# Oryctolagus cuniculus Peptidyl-prolyl cis-trans isomerase A (PPIA) [Q9TTC6]

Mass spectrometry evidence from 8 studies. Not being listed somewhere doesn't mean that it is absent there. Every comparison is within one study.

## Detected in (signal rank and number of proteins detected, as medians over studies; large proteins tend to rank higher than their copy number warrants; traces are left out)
adipose-derived mesenchymal stem cells: rank 110 of 1800 (1 study)
heart left ventricle: rank 320 of 4300 (1 study)
seminal plasma: rank 140 of 460 (1 study)
liver: rank 250 of 800 (3 studies, 180 to 350)
liver (Oryctolagus cuniculus with Rabbit haemorrhagic disease virus): rank 560 of 1200 (1 study)

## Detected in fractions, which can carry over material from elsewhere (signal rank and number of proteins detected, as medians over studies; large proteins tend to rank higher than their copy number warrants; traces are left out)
brain, extracellular vesicles: rank 33 of 1600 (1 study)
sperm, membranes: rank 58 of 680 (1 study)

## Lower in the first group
serum of New Zealand rabbits depleted of albumin and IgG; 6 weeks after Schistosoma japonicum infection vs before infection: 2.7-fold (n=3, technical repeats)